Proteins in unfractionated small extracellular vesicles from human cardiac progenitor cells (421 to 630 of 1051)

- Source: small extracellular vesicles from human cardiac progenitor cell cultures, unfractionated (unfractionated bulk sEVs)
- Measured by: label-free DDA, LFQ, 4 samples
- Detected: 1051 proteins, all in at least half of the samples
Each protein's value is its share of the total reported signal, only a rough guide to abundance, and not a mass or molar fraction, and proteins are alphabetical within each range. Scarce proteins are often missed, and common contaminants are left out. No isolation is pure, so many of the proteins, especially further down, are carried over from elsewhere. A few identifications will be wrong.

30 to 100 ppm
Phospholipid-transporting ATPase ABCA1 (ABCA1) [O95477]: usual location: cell membrane and endosome; Acetyl-CoA acetyltransferase, cytosolic (ACAT2) [Q9BWD1]: usual location: cytoplasm and cytosol; Cytosolic acyl coenzyme A thioester hydrolase (ACOT7) [O00154]: usual location: cytoplasm and cytosol; Alpha-centractin (ACTR1A) [P61163]: usual location: cytoplasm and cytoskeleton; A disintegrin and metalloproteinase with thrombospondin motifs 7 (ADAMTS7) [Q9UKP4]: usual location: secreted and extracellular space; Alcohol dehydrogenase class-3 (ADH5) [P11766]: usual location: cytoplasm; Annexin A4 (ANXA4) [P09525]: usual location: zymogen granule membrane; Annexin A7 (ANXA7) [P20073]; AP-2 complex subunit alpha-1 (AP2A1) [O95782]: usual location: cell membrane and membrane; AP-2 complex subunit beta (AP2B1) [P63010]: usual location: cell membrane and membrane; Adenine phosphoribosyltransferase (APRT) [P07741]: usual location: cytoplasm; Coatomer subunit delta (ARCN1) [P48444]: usual location: cytoplasm and Golgi; Rho GTPase-activating protein 1 (ARHGAP1) [Q07960]: usual location: cytoplasm; Rho GDP-dissociation inhibitor 2 (ARHGDIB) [P52566]: usual location: cytoplasm and cytosol; ADP-ribosylation factor-like protein 3 (ARL3) [P36405]: usual location: Golgi and cytoplasm; Actin-related protein 2/3 complex subunit 1B (ARPC1B) [O15143]: usual location: cytoplasm and cytoskeleton; Actin-related protein 2/3 complex subunit 4 (ARPC4) [P59998]: usual location: cytoplasm and cytoskeleton; Calcium-transporting ATPase type 2C member 1 (ATP2C1) [P98194]: usual location: Golgi; Bone morphogenetic protein 1 (BMP1) [P13497]: usual location: Golgi and secreted; BRO1 domain-containing protein BROX (BROX) [Q5VW32]: usual location: nucleus; Calcyclin-binding protein (CACYBP) [Q9HB71]: usual location: nucleus and cytoplasm; Calpain small subunit 1 (CAPNS1) [P04632]: usual location: cytoplasm and cell membrane; Collagen and calcium-binding EGF domain-containing protein 1 (CCBE1) [Q6UXH8]: usual location: secreted; CD109 antigen (CD109) [Q6YHK3]: usual location: cell membrane; Cadherin-13 (CDH13) [P55290]: usual location: cell membrane and cytoplasm; Cadherin-2 (CDH2) [P19022]: usual location: cell membrane and sarcolemma; Cadherin-5 (CDH5) [P33151]: usual location: cell junction and adherens junction; Cell surface hyaluronidase CEMIP2 (CEMIP2) [Q9UHN6]: usual location: cell membrane.
Carbohydrate sulfotransferase 14 (CHST14) [Q8NCH0]: usual location: Golgi; Collagen alpha-1(XVI) chain (COL16A1) [Q07092]: usual location: secreted and extracellular space; Coatomer subunit alpha (COPA) [P53621]: usual location: cytoplasm and Golgi; Coatomer subunit beta' (COPB2) [P35606]: usual location: cytoplasm and cytosol; Coronin-1C (CORO1C) [Q9ULV4]: usual location: cell membrane and cell projection; CTP synthase 1 (CTPS1) [P17812]: usual location: cytoplasm and cytosol; Coxsackievirus and adenovirus receptor (CXADR) [P78310]: usual location: cell membrane and basolateral cell membrane; Cytoplasmic FMR1-interacting protein 1 (CYFIP1) [Q7L576]: usual location: cytoplasm and perinuclear region; Acyl-CoA-binding protein (DBI) [P07108]: usual location: endoplasmic reticulum and Golgi; Scavenger receptor cysteine-rich domain-containing protein DMBT1 (DMBT1) [Q9UGM3]: usual location: secreted; DnaJ homolog subfamily A member 1 (DNAJA1) [P31689]: usual location: membrane and cytoplasm; DnaJ homolog subfamily A member 2 (DNAJA2) [O60884]: usual location: membrane; Early endosome antigen 1 (EEA1) [Q15075]: usual location: cytoplasm and early endosome membrane; Ephrin-B1 (EFNB1) [P98172]: usual location: cell membrane and membrane raft; Epidermal growth factor receptor (EGFR) [P00533]: usual location: cell membrane and endoplasmic reticulum; EH domain-containing protein 3 (EHD3) [Q9NZN3]: usual location: recycling endosome membrane and cell membrane; Eukaryotic translation initiation factor 2 subunit 1 (EIF2S1) [P05198]: usual location: cytoplasm and stress granule; Eukaryotic translation initiation factor 3 subunit C (EIF3C/EIF3CL) [Q99613]: usual location: cytoplasm; Eukaryotic translation initiation factor 3 subunit F (EIF3F) [O00303]: usual location: cytoplasm; Band 4.1-like protein 2 (EPB41L2) [O43491]: usual location: cytoplasm and cytoskeleton; Band 4.1-like protein 3 (EPB41L3) [Q9Y2J2]: usual location: cytoplasm and cytoskeleton; Bifunctional glutamate/proline--tRNA ligase (EPRS1) [P07814]: usual location: cytoplasm and cytosol; Junctional adhesion molecule A (F11R) [Q9Y624]: usual location: cell junction and tight junction; FERM, ARHGEF and pleckstrin domain-containing protein 1 (FARP1) [Q9Y4F1]: usual location: cell membrane and synapse; Peptidyl-prolyl cis-trans isomerase FKBP10 (FKBP10) [Q96AY3]: usual location: endoplasmic reticulum; Peptidyl-prolyl cis-trans isomerase FKBP1A (FKBP1A) [P62942]: usual location: cytoplasm and cytosol; Flotillin-2 (FLOT2) [Q14254]: usual location: cell membrane and membrane; Extracellular matrix organizing protein FRAS1 (FRAS1) [Q86XX4]: usual location: cell membrane.
Fascin (FSCN1) [Q16658]: usual location: cytoplasm and cytosol; Glycine--tRNA ligase (GARS1) [P41250]: usual location: cytoplasm and cell projection; Glutamate--cysteine ligase regulatory subunit (GCLM) [P48507]; PDZ domain-containing protein GIPC2 (GIPC2) [Q8TF65]: usual location: cytoplasm; Golgi-associated plant pathogenesis-related protein 1 (GLIPR2) [Q9H4G4]: usual location: Golgi; Glutaredoxin-3 (GLRX3) [O76003]: usual location: cytoplasm and cytosol; Guanine nucleotide-binding protein subunit alpha-13 (GNA13) [Q14344]: usual location: cell membrane and melanosome; Guanine nucleotide-binding protein G(q) subunit alpha (GNAQ) [P50148]: usual location: cell membrane and Golgi; Glypican-6 (GPC6) [Q9Y625]: usual location: cell membrane and secreted; Retinoic acid-induced protein 3 (GPRC5A) [Q8NFJ5]: usual location: cell membrane and cytoplasmic vesicle membrane; G-protein coupled receptor family C group 5 member B (GPRC5B) [Q9NZH0]: usual location: cell membrane and cytoplasmic vesicle membrane; Eukaryotic peptide chain release factor GTP-binding subunit ERF3A (GSPT1) [P15170]; Histone H2A.V (H2AZ2/H2AZ1) [Q71UI9]: usual location: nucleus and chromosome; Histone H2B type 2-E (H2BC21/H2BC3/H2BC17/…) [Q16778]: usual location: nucleus and chromosome; Hedgehog-interacting protein (HHIP) [Q96QV1]: usual location: cell membrane and secreted; Adenosine 5'-monophosphoramidase HINT1 (HINT1) [P49773]: usual location: cytoplasm and nucleus; Heterogeneous nuclear ribonucleoproteins C1/C2 (HNRNPC/HNRNPCL4/HNRNPCL1/…) [P07910]: usual location: nucleus; Heterogeneous nuclear ribonucleoprotein U (HNRNPU) [Q00839]: usual location: nucleus and chromosome; Heat shock 70 kDa protein 4 (HSPA4) [P34932]: usual location: cytoplasm; Stress-70 protein, mitochondrial (HSPA9) [P38646]: usual location: mitochondrion and nucleus; Heat shock protein beta-1 (HSPB1) [P04792]: usual location: cytoplasm and nucleus; Intercellular adhesion molecule 1 (ICAM1) [P05362]: usual location: membrane; Inosine-5'-monophosphate dehydrogenase 2 (IMPDH2) [P12268]: usual location: cytoplasm and nucleus; Inhibin beta A chain (INHBA) [P08476]: usual location: secreted; IST1 homolog (IST1) [P53990]: usual location: cytoplasmic vesicle and cytoplasm; Integrin alpha-11 (ITGA11) [Q9UKX5]: usual location: membrane; Kinesin-1 heavy chain (KIF5B) [P33176]: usual location: cytoplasm and cytoskeleton; Laminin subunit alpha-1 (LAMA1) [P25391]: usual location: secreted and extracellular space.
Acyl-protein thioesterase 1 (LYPLA1) [O75608]: usual location: cytoplasm and cell membrane; Core histone macro-H2A.1 (MACROH2A1) [O75367]: usual location: nucleus and chromosome; Microtubule-associated protein 1B (MAP1B) [P46821]: usual location: cytoplasm and cytoskeleton; Dual specificity mitogen-activated protein kinase kinase 1 (MAP2K1) [Q02750]: usual location: cytoplasm and cytoskeleton; Myristoylated alanine-rich C-kinase substrate (MARCKS) [P29966]: usual location: cell membrane and cytoplasm; Matrilin-3 (MATN3) [O15232]: usual location: secreted; MTOR-associated protein MEAK7 (MEAK7) [Q6P9B6]: usual location: membrane and cytoplasm; Melanotransferrin (MELTF) [P08582]: usual location: cell membrane; Alpha-1,3-mannosyl-glycoprotein 4-beta-N-acetylglucosaminyltransferase B (MGAT4B) [Q9UQ53]: usual location: Golgi; Mas-related G-protein coupled receptor member F (MRGPRF) [Q96AM1]: usual location: cell membrane; C-1-tetrahydrofolate synthase, cytoplasmic (MTHFD1) [P11586]: usual location: cytoplasm; Unconventional myosin-Ic (MYO1C) [O00159]: usual location: cytoplasm and nucleus; Alpha-soluble NSF attachment protein (NAPA) [P54920]: usual location: cell membrane; Asparagine--tRNA ligase, cytoplasmic (NARS1) [O43776]: usual location: cytoplasm; RNA cytidine acetyltransferase (NAT10) [Q9H0A0]: usual location: nucleus and nucleolus; Nectin-2 (NECTIN2) [Q92692]: usual location: cell membrane; Neuroplastin (NPTN) [Q9Y639]: usual location: cell membrane and postsynaptic density; Nucleobindin-1 (NUCB1) [Q02818]: usual location: Golgi and cytoplasm; Out at first protein homolog (OAF) [Q86UD1]; Obg-like ATPase 1 (OLA1) [Q9NTK5]: usual location: cytoplasm and nucleus; Ubiquitin thioesterase OTUB1 (OTUB1) [Q96FW1]: usual location: cytoplasm; Prolyl 3-hydroxylase 1 (P3H1) [Q32P28]: usual location: endoplasmic reticulum and secreted; Polyadenylate-binding protein 1 (PABPC1) [P11940]: usual location: cytoplasm and stress granule; Protein kinase C and casein kinase substrate in neurons protein 2 (PACSIN2) [Q9UNF0]: usual location: cytoplasm and cytoskeleton; Bifunctional 3'-phosphoadenosine 5'-phosphosulfate synthase 2 (PAPSS2) [O95340]; Parkinson disease protein 7 (PARK7) [Q99497]: usual location: cell membrane and cytoplasm; Alpha-parvin (PARVA) [Q9NVD7]: usual location: cell junction and focal adhesion; Poly(rC)-binding protein 2 (PCBP2) [Q15366]: usual location: nucleus and cytoplasm.
Protein-L-isoaspartate(D-aspartate) O-methyltransferase (PCMT1) [P22061]: usual location: cytoplasm and cytosol; Proliferating cell nuclear antigen (PCNA) [P12004]: usual location: nucleus; Protein disulfide-isomerase A6 (PDIA6) [Q15084]: usual location: endoplasmic reticulum and cell membrane; Pyridoxal kinase (PDXK) [O00764]: usual location: cytoplasm and cytosol; Phosphoacetylglucosamine mutase (PGM3) [O95394]; D-3-phosphoglycerate dehydrogenase (PHGDH) [O43175]; Plexin-A1 (PLXNA1) [Q9UIW2]: usual location: cell membrane; Inorganic pyrophosphatase (PPA1) [Q15181]: usual location: cytoplasm; Peroxiredoxin-2 (PRDX2) [P32119]: usual location: cytoplasm; Endothelial protein C receptor (PROCR) [Q9UNN8]: usual location: membrane; Ribose-phosphate pyrophosphokinase 1 (PRPS1/PRPS1L1) [P60891]; 26S proteasome regulatory subunit 6A (PSMC3) [P17980]: usual location: cytoplasm and nucleus; 26S proteasome non-ATPase regulatory subunit 11 (PSMD11) [O00231]: usual location: nucleus and cytoplasm; 26S proteasome non-ATPase regulatory subunit 2 (PSMD2) [Q13200]; 26S proteasome non-ATPase regulatory subunit 7 (PSMD7) [P51665]; Polypyrimidine tract-binding protein 1 (PTBP1) [P26599]: usual location: nucleus; Inactive tyrosine-protein kinase 7 (PTK7) [Q13308]: usual location: membrane and cell junction; Pituitary tumor-transforming gene 1 protein-interacting protein (PTTG1IP) [P53801]: usual location: membrane and cytoplasm; Glutaminyl-peptide cyclotransferase (QPCT) [Q16769]: usual location: secreted; Sulfhydryl oxidase 2 (QSOX2) [Q6ZRP7]: usual location: membrane and secreted; Ras-related protein Rab-10 (RAB10) [P61026]: usual location: cytoplasmic vesicle membrane and Golgi; Ras-related protein Rab-13 (RAB13) [P51153]: usual location: cell membrane and cytoplasmic vesicle membrane; Ras-related protein Rab-2A (RAB2A/RAB2B) [P61019]: usual location: endoplasmic reticulum and melanosome; Ras-related protein Rab-31 (RAB31) [Q13636]: usual location: Golgi and early endosome; Ras-related protein Rab-34 (RAB34) [Q9BZG1]: usual location: cytoplasm and Golgi; Ras-related protein Rab-6A (RAB6A/RAB6B) [P20340]: usual location: Golgi and cytoplasmic vesicle; Ras-related protein Rab-8A (RAB8A) [P61006]: usual location: cell membrane and Golgi; Small ribosomal subunit protein RACK1 (RACK1) [P63244]: usual location: cell membrane and cytoplasm.
Ran GTPase-activating protein 1 (RANGAP1) [P46060]: usual location: cytoplasm and nucleus; Ras-related protein Rap-2c (RAP2C) [Q9Y3L5]: usual location: cytoplasm and recycling endosome membrane; Arginine--tRNA ligase, cytoplasmic (RARS1) [P54136]: usual location: cytoplasm and cytosol; Rho-related GTP-binding protein RhoC (RHOC) [P08134]: usual location: cell membrane and cleavage furrow; Ribonuclease inhibitor (RNH1) [P13489]: usual location: cytoplasm and nucleus; Large ribosomal subunit protein uL5 (RPL11) [P62913]: usual location: nucleus and nucleolus; Large ribosomal subunit protein uL11 (RPL12) [P30050]: usual location: cytoplasm; Large ribosomal subunit protein eL13 (RPL13) [P26373]: usual location: cytoplasm; Large ribosomal subunit protein uL13 (RPL13A) [P40429]: usual location: cytoplasm; Large ribosomal subunit protein uL14 (RPL23) [P62829]: usual location: cytoplasm; Large ribosomal subunit protein eL24 (RPL24) [P83731]: usual location: cytoplasm; Large ribosomal subunit protein eL27 (RPL27) [P61353]: usual location: cytoplasm and cytosol; Large ribosomal subunit protein uL15 (RPL27A) [P46776]: usual location: cytoplasm; Large ribosomal subunit protein eL28 (RPL28) [P46779]: usual location: cytoplasm; Large ribosomal subunit protein eL32 (RPL32) [P62910]: usual location: cytoplasm; Large ribosomal subunit protein uL2 (RPL8) [P62917]: usual location: cytoplasm; Large ribosomal subunit protein P1 (RPLP1) [P05386]; Small ribosomal subunit protein uS17 (RPS11) [P62280]: usual location: cytoplasm and nucleus; Small ribosomal subunit protein uS15 (RPS13) [P62277]: usual location: cytoplasm and nucleus; Small ribosomal subunit protein uS11 (RPS14) [P62263]: usual location: cytoplasm and nucleus; Small ribosomal subunit protein uS10 (RPS20) [P60866]: usual location: cytoplasm; Small ribosomal subunit protein uS12 (RPS23) [P62266]: usual location: cytoplasm and cytosol; Small ribosomal subunit protein eS24 (RPS24) [P62847]: usual location: cytoplasm and nucleus; Small ribosomal subunit protein uS7 (RPS5) [P46782]: usual location: cytoplasm and nucleus; Small ribosomal subunit protein eS7 (RPS7) [P62081]: usual location: cytoplasm and cytoskeleton; Small ribosomal subunit protein uS4 (RPS9) [P46781]: usual location: cytoplasm and nucleus; Ras suppressor protein 1 (RSU1) [Q15404]; Protein S100-A10 (S100A10) [P60903].
Serine--tRNA ligase, cytoplasmic (SARS1) [P49591]: usual location: cytoplasm and nucleus; Sec1 family domain-containing protein 1 (SCFD1) [Q8WVM8]: usual location: cytoplasm and endoplasmic reticulum; Syndecan-4 (SDC4) [P31431]: usual location: membrane and secreted; Septin-11 (SEPTIN11) [Q9NVA2]: usual location: cytoplasm and cytoskeleton; Septin-2 (SEPTIN2) [Q15019]: usual location: cytoplasm and cytoskeleton; Septin-7 (SEPTIN7) [Q16181]: usual location: cytoplasm and chromosome; SH3 domain-binding glutamic acid-rich-like protein 3 (SH3BGRL3) [Q9H299]: usual location: cytoplasm and cytosol; Endophilin-A2 (SH3GL1) [Q99961]: usual location: cytoplasm and early endosome membrane; Solute carrier family 12 member 2 (SLC12A2) [P55011]: usual location: basolateral cell membrane; Monocarboxylate transporter 1 (SLC16A1) [P53985]: usual location: cell membrane and basolateral cell membrane; Monocarboxylate transporter 4 (SLC16A3) [O15427]: usual location: cell membrane and basolateral cell membrane; Solute carrier family 2, facilitated glucose transporter member 1 (SLC2A1) [P11166]: usual location: cell membrane and melanosome; High affinity cationic amino acid transporter 1 (SLC7A1) [P30825]: usual location: cell membrane; Slit homolog 2 protein (SLIT2) [O94813]: usual location: secreted; Spermine synthase (SMS) [P52788]; Sorcin (SRI) [P30626]: usual location: cytoplasm and sarcoplasmic reticulum membrane; Spermidine synthase (SRM) [P19623]; Stanniocalcin-2 (STC2) [O76061]: usual location: secreted; Serine/threonine-protein kinase 24 (STK24) [Q9Y6E0]: usual location: cytoplasm and nucleus; Serine-threonine kinase receptor-associated protein (STRAP) [Q9Y3F4]: usual location: cytoplasm and nucleus; Syntaxin-binding protein 2 (STXBP2) [Q15833]; Thrombospondin-3 (THBS3) [P49746]; Toll-interacting protein (TOLLIP) [Q9H0E2]: usual location: cytoplasm and endosome; Trophoblast glycoprotein (TPBG) [Q13641]: usual location: cell membrane; Tropomyosin alpha-4 chain (TPM4) [P67936]: usual location: cytoplasm and cytoskeleton; Translationally-controlled tumor protein (TPT1) [P13693]: usual location: cytoplasm; Tetraspanin-4 (TSPAN4) [O14817]: usual location: cell membrane; Tubulin alpha-1C chain (TUBA1C) [Q9BQE3]: usual location: cytoplasm and cytoskeleton.
Tubulin alpha-4A chain (TUBA4A) [P68366]: usual location: cytoplasm and cytoskeleton; Tubulin beta-3 chain (TUBB3) [Q13509]: usual location: cytoplasm and cytoskeleton; Ubiquitin-conjugating enzyme E2 N (UBE2N/UBE2NL) [P61088]: usual location: nucleus and cytoplasm; UDP-glucose 6-dehydrogenase (UGDH) [O60701]; General vesicular transport factor p115 (USO1) [O60763]: usual location: cytoplasm and cytosol; Ubiquitin carboxyl-terminal hydrolase 14 (USP14) [P54578]: usual location: cytoplasm and cell membrane; Ubiquitin carboxyl-terminal hydrolase 5 (USP5) [P45974]: usual location: cytoplasm and stress granule; UDP-glucuronic acid decarboxylase 1 (UXS1) [Q8NBZ7]: usual location: Golgi; Transitional endoplasmic reticulum ATPase (VCP) [P55072]: usual location: cytoplasm and cytosol; von Willebrand factor (VWF) [P04275]: usual location: secreted and extracellular space; Tryptophan--tRNA ligase, cytoplasmic (WARS1) [P23381]: usual location: cytoplasm; X-ray repair cross-complementing protein 6 (XRCC6) [P12956]: usual location: nucleus and chromosome; Tyrosine--tRNA ligase, cytoplasmic (YARS1) [P54577]: usual location: cytoplasm and nucleus; Palmitoyltransferase ZDHHC5 (ZDHHC5) [Q9C0B5]: usual location: cell membrane and synapse.